## 40S ribosomal protein S7 (GLYMA_19G049200), Glycine max

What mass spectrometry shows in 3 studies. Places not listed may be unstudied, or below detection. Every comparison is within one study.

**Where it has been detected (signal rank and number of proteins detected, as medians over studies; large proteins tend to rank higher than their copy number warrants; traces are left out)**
• root; rank 740 of 5500 (1 study)
• radicle; rank 870 of 3100 (1 study)
• leaf; rank 1900 of 7200 (1 study)